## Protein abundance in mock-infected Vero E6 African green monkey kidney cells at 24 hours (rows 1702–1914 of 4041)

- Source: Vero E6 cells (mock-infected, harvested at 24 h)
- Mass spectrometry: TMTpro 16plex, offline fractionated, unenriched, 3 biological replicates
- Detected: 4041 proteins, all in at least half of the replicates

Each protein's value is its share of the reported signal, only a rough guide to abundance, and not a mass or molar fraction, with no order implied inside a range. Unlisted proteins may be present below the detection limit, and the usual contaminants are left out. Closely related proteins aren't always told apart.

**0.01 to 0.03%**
- Ig-like domain-containing protein (A0A0D9R800)
- Aldo_ket_red domain-containing protein (A0A0D9RA19)
- Aldedh domain-containing protein (A0A0D9REE3)
- POM121 transmembrane nucleoporin C (A0A0D9RZY6)
- Peptidyl-prolyl cis-trans isomerase D (A0A0D9S1U7)
- Microtubule associated protein 1 light chain 3 beta (A0A0D9S219)
- Ribosomal_L6e_N domain-containing protein (A0A0D9S3W7)
- Prothymosin alpha (A0A0D9S965)
- High mobility group protein B1 (A0A0D9SB94)
- Ferritin (A0A0D9SE11)
- Non-specific serine/threonine protein kinase (AKT2)
- Autocrine motility factor receptor (AMFR)
- Ankyrin repeat and FYVE domain containing 1 (ANKFY1)
- AP-3 complex subunit beta (AP3B2)
- NAD(P)H-hydrate epimerase (APOA1BP)
- ADP ribosylation factor 4 (ARF4)
- Rho GTPase activating protein 35 (ARHGAP35)
- Rho guanine nucleotide exchange factor 12 (ARHGEF12)
- Aspartate beta-hydroxylase (ASPH)
- Cation-transporting ATPase (ATP13A1)
- ATP synthase subunit gamma (ATP5F1C)
- Bromodomain adjacent to zinc finger domain 2A (BAZ2A)
- Receptor protein serine/threonine kinase (BMPR2)
- Biphenyl hydrolase like (BPHL)
- Calmodulin 1 (CALM1)
- F-actin-capping protein subunit alpha (CAPZA2)
- Capping protein regulator and myosin 1 linker 1 (CARMIL1)
- Coiled-coil domain containing 137 (CCDC137)
- Coiled-coil domain containing 58 (CCDC58)
- Cyclin H (CCNH)
- Tetraspanin (CD9)
- CCAAT enhancer binding protein zeta (CEBPZ)
- Cell migration inducing hyaluronidase 1 (CEMIP)
- Centrosomal protein 85 (CEP85)
- Cilia and flagella associated protein 97 (CFAP97)
- Chitinase domain containing 1 (CHID1)
- CDGSH iron sulfur domain 3 (CISD3)
- Cytoskeleton associated protein 5 (CKAP5)
- Polyribonucleotide 5-hydroxyl-kinase Clp1 (CLP1)
- Caseinolytic mitochondrial matrix peptidase chaperone subunit (CLPX)
- CKLF like MARVEL transmembrane domain containing 6 (CMTM6)
- Contactin associated protein 1 (CNTNAP1)
- Coatomer subunit gamma (COPG2)
- Cysteine rich with EGF like domains 1 (CRELD1)
- Ciliary rootlet coiled-coil, rootletin (CROCC)
- Casein kinase 1 alpha 1 (CSNK1A1)
- C-terminal-binding protein 2 (CTBP2)
- Homeobox protein cut-like (CUX1)
- DDB1 and CUL4 associated factor 8 (DCAF8)
- Dimethylarginine dimethylaminohydrolase 1 (DDAH1)
- ATP-dependent RNA helicase DHX29 (DHX29)
- DnaJ heat shock protein family (Hsp40) member C17 (DNAJC17)
- Dual specificity tyrosine phosphorylation regulated kinase 1A (DYRK1A)
- Endothelin converting enzyme 1 (ECE1)
- Ethylmalonyl-CoA decarboxylase 1 (ECHDC1)
- Receptor protein-tyrosine kinase (EGFR)
- Enoyl-CoA hydratase and 3-hydroxyacyl CoA dehydrogenase (EHHADH)
- Euchromatic histone lysine methyltransferase 2 (EHMT2)
- Eukaryotic translation initiation factor 2 alpha kinase 4 (EIF2AK4)
- Eukaryotic translation initiation factor 2B subunit gamma (EIF2B3)
- Eukaryotic translation initiation factor 3 subunit E (EIF3E)
- Eukaryotic translation initiation factor 4A1 (EIF4A1)
- ER membrane protein complex subunit 1 (EMC1)
- ETHE1 persulfide dioxygenase (ETHE1)
- FERM, ARH/RhoGEF and pleckstrin domain protein 1 (FARP1)
- G3BP stress granule assembly factor 2 (G3BP2)
- Cyclin G associated kinase (GAK)
- Guanidinoacetate N-methyltransferase (GAMT)
- Golgin A4 (GOLGA4)
- Golgi phosphoprotein 3 (GOLPH3)
- Glycerol-3-phosphate acyltransferase 3 (GPAT3)
- Gse1 coiled-coil protein (GSE1)
- Glutathione synthetase (GSS)
- Glycogenin 2 (GYG2)
- Hexokinase 1 (HK1)
- 3-hydroxy-3-methylglutaryl-CoA lyase (HMGCL)
- WH1 domain-containing protein (HOMER3)
- HscB mitochondrial iron-sulfur cluster cochaperone (HSCB)
- Hydroxysteroid 17-beta dehydrogenase 2 (HSD17B2)
- Heat shock protein family A (Hsp70) member 14 (HSPA14)
- Interferon gamma inducible protein 16 (IFI16)
- Insulin like growth factor 2 mRNA binding protein 3 (IGF2BP3)
- ILK associated serine/threonine phosphatase (ILKAP)
- Interleukin 1 receptor associated kinase 4 (IRAK4)
- Integrin subunit alpha 6 (ITGA6)
- Katanin p60 ATPase-containing subunit A1 (KATNA1)
- KH RNA binding domain containing, signal transduction associated 3 (KHDRBS3)
- Kinesin family member 11 (KIF11)
- Kelch domain containing 4 (KLHDC4)
- Importin subunit alpha (KPNA3)
- Importin subunit alpha (KPNA6)
- Laminin subunit gamma 1 (LAMC1)
- La ribonucleoprotein domain family member 4B (LARP4B)
- DNA ligase (LIG1)
- Lysophosphatidylcholine acyltransferase 1 (LPCAT1)
- Leucine-rich repeat-containing protein 57 (LRRC57)
- Macoilin 1 (MACO1)
- Non-specific serine/threonine protein kinase (MARK2)
- Minichromosome maintenance complex binding protein (MCMBP)
- Mitochondrial trans-2-enoyl-CoA reductase (MECR)
- Mediator complex subunit 12 (MED12)
- Methyltransferase like 26 (METTL26)
- Mitochondrial elongation factor 1 (MIEF1)
- Myosin phosphatase Rho-interacting protein (MPRIP)
- Mitochondrial ribosomal protein L42 (MRPL42)
- Mitochondrial ribosomal protein L46 (MRPL46)
- Mitochondrial ribosomal protein L58 (MRPL58)
- Mitochondrial ribosomal protein S33 (MRPS33)
- DNA mismatch repair protein (MSH2)
- Metadherin (MTDH)
- Mitochondrial fission process 1 (MTFP1)
- Major vault protein (MVP)
- Myosin light chain 12A (MYL12A)
- NEDD4 binding protein 1 (N4BP1)
- N(alpha)-acetyltransferase 25, NatB auxiliary subunit (NAA25)
- N(alpha)-acetyltransferase 38, NatC auxiliary subunit (NAA38)
- Alpha-galactosidase (NAGA)
- Nicotinate phosphoribosyltransferase (NAPRT)
- Nuclear autoantigenic sperm protein (NASP)
- Neuroblastoma amplified sequence (NBAS)
- Condensin-2 complex subunit D3 (NCAPD3)
- NADH:ubiquinone oxidoreductase subunit B5 (NDUFB5)
- NADH:ubiquinone oxidoreductase subunit B6 (NDUFB6)
- NADH:ubiquinone oxidoreductase core subunit S2 (NDUFS2)
- 60S ribosomal export protein NMD3 (NMD3)
- Nucleoporin 50 (NUP50)
- Nucleoporin 98 (NUP98)
- 2-oxoglutarate and iron dependent oxygenase domain containing 1 (OGFOD1)
- ORM1-like protein (ORMDL1)
- Oxysterol-binding protein (OSBPL9)
- Prolyl 4-hydroxylase subunit alpha 1 (P4HA1)
- Parkinsonism associated deglycase (PARK7)
- Prolyl-tRNA synthetase 2, mitochondrial (PARS2)
- Dihydrolipoamide acetyltransferase component of pyruvate dehydrogenase complex (PDHX)
- Peptidase D (PEPD)
- Peroxisomal biogenesis factor 3 (PEX3)
- Phosphogluconate dehydrogenase (PGD)
- Pleckstrin homology domain interacting protein (PHIP)
- Phosphatidylinositol 4-kinase alpha (PI4KA)
- Phosphatidylinositol-5-phosphate 4-kinase type 2 beta (PIP4K2B)
- Plasminogen receptor with a C-terminal lysine (PLGRKT)
- Procollagen-lysine,2-oxoglutarate 5-dioxygenase 2 (PLOD2)
- Phosphomevalonate kinase (PMVK)
- Purine nucleoside phosphorylase (PNP)
- RNA polymerase III subunit C3 (POLR3C)
- Peptidyl-prolyl cis-trans isomerase E (PPIE)
- Peptidylprolyl isomerase G (PPIG)
- PPM-type phosphatase domain-containing protein (PPM1B)
- Serine/threonine-protein phosphatase 2A 55 kDa regulatory subunit B (PPP2R2A)
- 26S proteasome non-ATPase regulatory subunit 2 (PSMD2)
- Proteasome 26S subunit, non-ATPase 8 (PSMD8)
- Protein tyrosine phosphatase receptor type A (PTPRA)
- Protein tyrosine phosphatase receptor type K (PTPRK)
- Alpha-1,4 glucan phosphorylase (PYGB)
- RAB21, member RAS oncogene family (RAB21)
- Rabaptin, RAB GTPase binding effector protein 1 (RABEP1)
- RAD23 homolog A, nucleotide excision repair protein (RAD23A)
- RNA binding motif protein 3 (RBM3)
- RNA binding motif protein 45 (RBM45)
- Receptor expression-enhancing protein (REEP4)
- Replication factor C subunit 2 (RFC2)
- Replication factor C subunit 3 (RFC3)
- Mitochondrial Rho GTPase (RHOT2)
- RPTOR independent companion of MTOR complex 2 (RICTOR)
- Receptor interacting serine/threonine kinase 2 (RIPK2)
- Regulator of microtubule dynamics 3 (RMDN3)
- Replication protein A subunit (RPA1)
- RNA polymerase II associated protein 3 (RPAP3)
- Ribosomal protein (RPL10A)
- Ribosomal RNA processing 36 (RRP36)
- AA_TRNA_LIGASE_II domain-containing protein (SARS2)
- Secernin 1 (SCRN1)
- ULP_PROTEASE domain-containing protein (SENP3)
- Splicing factor 3b subunit 3 (SF3B3)
- Sidoreflexin (SFXN2)
- SH3 domain-binding glutamic acid-rich-like protein (SH3BGRL3)
- NAD-dependent protein deacylase sirtuin-5, mitochondrial (SIRT5)
- Solute carrier family 12 member 4 (SLC12A4)
- Solute carrier family 25 member 20 (SLC25A20)
- Solute carrier family 4 member 1 adaptor protein (SLC4A1AP)
- Spastin (SPAST)
- Sperm antigen with calponin homology and coiled-coil domains 1 like (SPECC1L)
- Snf2 related CREBBP activator protein (SRCAP)
- Serine and arginine repetitive matrix 1 (SRRM1)
- Serine and arginine rich splicing factor 11 (SRSF11)
- SS nuclear autoantigen 1 (SSNA1)
- STAM binding protein (STAMBP)
- Syntaxin 18 (STX18)
- Syntaxin 2 (STX2)
- Symplekin (SYMPK)
- Synaptojanin 2 (SYNJ2)
- Synoviolin 1 (SYVN1)
- Translational activator of cytochrome c oxidase I (TACO1)
- Transcriptional adaptor 3 (TADA3)
- Tetratricopeptide repeat, ankyrin repeat and coiled-coil containing 1 (TANC1)
- TBC1 domain family member 8B (TBC1D8B)
- Trafficking from ER to golgi regulator (TFG)
- THUMP domain containing 1 (THUMPD1)
- Tumor protein, translationally-controlled 1 (TPT1)
- Tetraspanin (TSPAN9)
- Tetratricopeptide repeat domain 1 (TTC1)
- TELO2 interacting protein 2 (TTI2)
- URB1 ribosome biogenesis homolog (URB1)
- Upstream transcription factor 2, c-fos interacting (USF2)
- Ubiquitin carboxyl-terminal hydrolase (USP14)
- Valyl-tRNA synthetase 2, mitochondrial (VARS2)
- Vesicle amine transport 1 (VAT1)
- Vacuolar protein sorting-associated protein 41 homolog (VPS41)
- WASP family member 2 (WASF2)
- WASH complex subunit 1 (WASHC1)
- WD repeat domain 33 (WDR33)
- Zinc finger FYVE-type containing 16 (ZFYVE16)
- Zinc finger protein 598 (ZNF598)